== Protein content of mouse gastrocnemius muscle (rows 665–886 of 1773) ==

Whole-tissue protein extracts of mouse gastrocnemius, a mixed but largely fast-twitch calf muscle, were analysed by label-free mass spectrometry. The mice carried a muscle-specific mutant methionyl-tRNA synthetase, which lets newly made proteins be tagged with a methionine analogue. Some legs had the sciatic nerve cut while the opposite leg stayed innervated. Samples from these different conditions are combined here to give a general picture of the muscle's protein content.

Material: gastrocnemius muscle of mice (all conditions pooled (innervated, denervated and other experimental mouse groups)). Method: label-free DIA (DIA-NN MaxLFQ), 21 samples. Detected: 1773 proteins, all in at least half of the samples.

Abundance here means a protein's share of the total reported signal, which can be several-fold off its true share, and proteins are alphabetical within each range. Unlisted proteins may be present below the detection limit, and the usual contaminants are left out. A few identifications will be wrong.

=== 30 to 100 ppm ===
gene,description
Aars1,"Alanine--tRNA ligase, cytoplasmic"
Abcf2,ATP-binding cassette sub-family F member 2
Abhd11,sn-1-specific diacylglycerol lipase ABHD11
Acad9,"Complex I assembly factor ACAD9, mitochondrial"
Acp1,Low molecular weight phosphotyrosine protein phosphatase
Actr1a,Alpha-centractin
Actr2,Actin-related protein 2
Adh1,Alcohol dehydrogenase 1
Adk,Adenosine kinase
Agpat3,1-acyl-sn-glycerol-3-phosphate acyltransferase gamma
Ahsa1,Activator of 90 kDa heat shock protein ATPase homolog 1
Ak3,"GTP:AMP phosphotransferase AK3, mitochondrial"
Ank1,Ankyrin-1
Aoc3,Amine oxidase [copper-containing] 3
Apeh,Acylamino-acid-releasing enzyme
Armt1,Damage-control phosphatase ARMT1
Asrgl1,Isoaspartyl peptidase/L-asparaginase
Atp2a2,Sarcoplasmic/endoplasmic reticulum calcium ATPase 2
Atp5mk,"ATP synthase F(0) complex subunit k, mitochondrial"
Atp6v1f,V-type proton ATPase subunit F
Auh,"Methylglutaconyl-CoA hydratase, mitochondrial"
Banf1,Barrier-to-autointegration factor
Ca2,Carbonic anhydrase 2
Cab39,Calcium-binding protein 39
Calr,Calreticulin
Cand2,Cullin-associated NEDD8-dissociated protein 2
Canx,Calnexin
Cap2,Adenylyl cyclase-associated protein 2
Capn3,Calpain-3
Carnmt1,Carnosine N-methyltransferase
Cat,Catalase
Cav1,Caveolin-1
Cavin3,Caveolae-associated protein 3
Cbr4,3-oxoacyl-[acyl-carrier-protein] reductase
Cdc42,Cell division control protein 42 homolog
Cdv3,Protein CDV3
Cenpv,Centromere protein V
Ces1d,Carboxylesterase 1D
Ckb,Creatine kinase B-type
Cmya5,Cardiomyopathy-associated protein 5
Coq5,"2-methoxy-6-polyprenyl-1,4-benzoquinol methylase, mitochondrial"
Cpt2,"Carnitine O-palmitoyltransferase 2, mitochondrial"
Crip1,Cysteine-rich protein 1
Cse1l,Exportin-2
Csnk1a1,Casein kinase I isoform alpha
Ctsl,Procathepsin L
Cul5,Cullin-5
Cyb5r1,NADH-cytochrome b5 reductase 1
Dctn2,Dynactin subunit 2
Ddost,Dolichyl-diphosphooligosaccharide--protein glycosyltransferase 48 kDa subunit
Dhrs4,Dehydrogenase/reductase SDR family member 4
Dnajb4,DnaJ homolog subfamily B member 4
Dnpep,Aspartyl aminopeptidase
Dpp3,Dipeptidyl peptidase 3
Dpt,Dermatopontin
Dync1h1,Cytoplasmic dynein 1 heavy chain 1
Ehd1,EH domain-containing protein 1
Ehd4,EH domain-containing protein 4
Eif3c,Eukaryotic translation initiation factor 3 subunit C
Eif3i,Eukaryotic translation initiation factor 3 subunit I
Eif5,Eukaryotic translation initiation factor 5
Eml1,Echinoderm microtubule-associated protein-like 1
Entpd1,Ectonucleoside triphosphate diphosphohydrolase 1
Erp44,Endoplasmic reticulum resident protein 44
Exoc4,Exocyst complex component 4
Fau,Ubiquitin-like FUBI-ribosomal protein eS30 fusion protein
Fech,"Ferrochelatase, mitochondrial"
Fgb,Fibrinogen beta chain
Flna,Filamin-A
Fsd2,Fibronectin type III and SPRY domain-containing protein 2
Glod4,Glyoxalase domain-containing protein 4
Gpt,Alanine aminotransferase 1
Gpx3,Glutathione peroxidase 3
Grb2,Growth factor receptor-bound protein 2
Grhpr,Glyoxylate reductase/hydroxypyruvate reductase
Gsr,"Glutathione reductase, mitochondrial"
Gsta4,Glutathione S-transferase A4
H2ax,Histone H2AX
Hdgf,Hepatoma-derived growth factor
Hdhd2,Haloacid dehalogenase-like hydrolase domain-containing protein 2
Hnrnpa2b1,Heterogeneous nuclear ribonucleoproteins A2/B1
Hnrnph1,Heterogeneous nuclear ribonucleoprotein H
Hp,Haptoglobin
Hspa4,Heat shock 70 kDa protein 4
Hspb3,Heat shock protein beta-3
Hspb8,Heat shock protein beta-8
Iqgap1,Ras GTPase-activating-like protein IQGAP1
Itgb1,Integrin beta-1
Kgd4,Alpha-ketoglutarate dehydrogenase component 4
Kpna3,Importin subunit alpha-4
Lmnb2,Lamin-B2
Lrpprc,"Leucine-rich PPR motif-containing protein, mitochondrial"
Lrrc20,Leucine-rich repeat-containing protein 20
Maob,Amine oxidase [flavin-containing] B
Map2k3,Dual specificity mitogen-activated protein kinase kinase 3
Map2k6,Dual specificity mitogen-activated protein kinase kinase 6
Map3k20,Mitogen-activated protein kinase kinase kinase 20
Mars1,"Methionine--tRNA ligase, cytoplasmic"
Mccc2,"Methylcrotonoyl-CoA carboxylase beta chain, mitochondrial"
Mcu,"Calcium uniporter protein, mitochondrial"
Memo1,Protein MEMO1
Metap2,Methionine aminopeptidase 2
Mfge8,Lactadherin
Mgst3,"Glutathione S-transferase 3, mitochondrial"
Mpst,3-mercaptopyruvate sulfurtransferase
Msrb3,"Methionine-R-sulfoxide reductase B3, mitochondrial"
Mtatp8,ATP synthase F(0) complex subunit 8
Mtnd4,NADH-ubiquinone oxidoreductase chain 4
Mtnd5,NADH-ubiquinone oxidoreductase chain 5
Mtpn,Myotrophin
Mtx2,Metaxin-2
Mustn1,Musculoskeletal embryonic nuclear protein 1
Mvp,Major vault protein
Myh11,Myosin-11
Myl4,Myosin light chain 4
Myl6b,Myosin light chain 6B
Myl9,Myosin regulatory light polypeptide 9
Mylk,"Myosin light chain kinase, smooth muscle"
Napg,Gamma-soluble NSF attachment protein
Nars1,"Asparagine--tRNA ligase, cytoplasmic"
Ncl,Nucleolin
Ncln,BOS complex subunit NCLN
Ndufb11,"NADH dehydrogenase [ubiquinone] 1 beta subcomplex subunit 11, mitochondrial"
Ndufb6,NADH dehydrogenase [ubiquinone] 1 beta subcomplex subunit 6
Ndufs4,"NADH dehydrogenase [ubiquinone] iron-sulfur protein 4, mitochondrial"
Ndufs6,"NADH dehydrogenase [ubiquinone] iron-sulfur protein 6, mitochondrial"
Ndufv3,"NADH dehydrogenase [ubiquinone] flavoprotein 3, mitochondrial"
Nefl,Neurofilament light polypeptide
Nefm,Neurofilament medium polypeptide
Nid2,Nidogen-2
Nnt,"NAD(P) transhydrogenase, mitochondrial"
Nqo2,Ribosyldihydronicotinamide dehydrogenase [quinone]
Nudt16,U8 snoRNA-decapping enzyme
Ola1,Obg-like ATPase 1
Oplah,5-oxoprolinase
Pcyox1,Prenylcysteine oxidase 1
Pdcd6ip,Programmed cell death 6-interacting protein
Pdk2,"[Pyruvate dehydrogenase (acetyl-transferring)] kinase isozyme 2, mitochondrial"
Pfdn6,Prefoldin subunit 6
Pgls,6-phosphogluconolactonase
Pgm5,Phosphoglucomutase-like protein 5
Plg,Plasminogen
Plin4,Perilipin-4
Pon3,Serum paraoxonase/lactonase 3
Ppa2,"Inorganic pyrophosphatase 2, mitochondrial"
Ppid,Peptidyl-prolyl cis-trans isomerase D
Ppp1r14b,Protein phosphatase 1 regulatory subunit 14B
Ppp1r3a,Protein phosphatase 1 regulatory subunit 3A
Ppp1r7,Protein phosphatase 1 regulatory subunit 7
Ppp2r5a,Serine/threonine-protein phosphatase 2A 56 kDa regulatory subunit alpha isoform
Ppp3cb,Serine/threonine-protein phosphatase 2B catalytic subunit beta isoform
Prkab2,5'-AMP-activated protein kinase subunit beta-2
Psma2,Proteasome subunit alpha type-2
Psma4,Proteasome subunit alpha type-4
Psma7,Proteasome subunit alpha type-7
Psmb2,Proteasome subunit beta type-2
Psmc5,26S proteasome regulatory subunit 8
Psmc6,26S proteasome regulatory subunit 10B
Psmd2,26S proteasome non-ATPase regulatory subunit 2
Psmd6,26S proteasome non-ATPase regulatory subunit 6
Psmd7,26S proteasome non-ATPase regulatory subunit 7
Ptpn11,Tyrosine-protein phosphatase non-receptor type 11
Rars1,"Arginine--tRNA ligase, cytoplasmic"
Rbm3,RNA-binding protein 3
Rpl10a,Large ribosomal subunit protein uL1
Rpl13,Large ribosomal subunit protein eL13
Rpl13a,Large ribosomal subunit protein uL13
Rpl14,Large ribosomal subunit protein eL14
Rpl15,Large ribosomal subunit protein eL15
Rpl18a,Large ribosomal subunit protein eL20
Rpl26,Large ribosomal subunit protein uL24
Rpl27,Large ribosomal subunit protein eL27
Rpl27a,Large ribosomal subunit protein uL15
Rpl36,Large ribosomal subunit protein eL36
Rpl38,Large ribosomal subunit protein eL38
Rpl6,Large ribosomal subunit protein eL6
Rpn1,Dolichyl-diphosphooligosaccharide--protein glycosyltransferase subunit 1
Rps12,Small ribosomal subunit protein eS12
Rps14,Small ribosomal subunit protein uS11
Rps17,Small ribosomal subunit protein eS17
Rps23,Small ribosomal subunit protein uS12
Rps28,Small ribosomal subunit protein eS28
Rps29,Small ribosomal subunit protein uS14
Rps5,Small ribosomal subunit protein uS7
Rps6,Small ribosomal subunit protein eS6
Rps8,Small ribosomal subunit protein eS8
Scp2,Sterol carrier protein 2
Scrn3,Secernin-3
Septin7,Septin-7
Serpina3n,Serine protease inhibitor A3N
Slc25a20,Mitochondrial carnitine/acylcarnitine carrier protein
Slc4a1,Band 3 anion transport protein
Sms,Spermine synthase
Speg,Striated muscle-specific serine/threonine-protein kinase
Spr,Sepiapterin reductase
Stat5b,Signal transducer and activator of transcription 5B
Sugt1,Protein SGT1 homolog
Suox,"Sulfite oxidase, mitochondrial"
Tagln,Transgelin
Tgfbi,Transforming growth factor-beta-induced protein ig-h3
Thop1,Thimet oligopeptidase
Tmed10,Transmembrane emp24 domain-containing protein 10
Tmem38a,Trimeric intracellular cation channel type A
Tnnt1,"Troponin T, slow skeletal muscle"
Tom1,Target of Myb1 membrane trafficking protein
Tor1aip1,Torsin-1A-interacting protein 1
Tpp1,Tripeptidyl-peptidase 1
Trdn,Triadin
Tuba1a,Tubulin alpha-1A chain
Txnrd1,"Thioredoxin reductase 1, cytoplasmic"
Uchl3,Ubiquitin carboxyl-terminal hydrolase isozyme L3
Ufc1,Ubiquitin-fold modifier-conjugating enzyme 1
Unc45b,Protein unc-45 homolog B
Uqcrh,"Cytochrome b-c1 complex subunit 6, mitochondrial"
Usp47,Ubiquitin carboxyl-terminal hydrolase 47
Usp5,Ubiquitin carboxyl-terminal hydrolase 5
Vars1,Valine--tRNA ligase
Vps28,Vacuolar protein sorting-associated protein 28 homolog
Vps35,Vacuolar protein sorting-associated protein 35
Vps4a,Vacuolar protein sorting-associated protein 4A
Ybx3,Y-box-binding protein 3
Ywhaz,14-3-3 protein zeta/delta